== prkar2a Protein kinase, cAMP-dependent, regulatory subunit type II alpha in Xenopus tropicalis [A0A6I8Q2A9] ==

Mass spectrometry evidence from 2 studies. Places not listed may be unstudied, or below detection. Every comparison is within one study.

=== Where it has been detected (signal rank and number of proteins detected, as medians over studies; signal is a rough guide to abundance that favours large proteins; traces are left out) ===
- toe tip: no. 710 of 2300 (1 study)
- embryo: no. 700 of 1900 (1 study)
- back skin: no. 750 of 2100 (1 study)
- toe tip with claw: no. 770 of 2100 (1 study)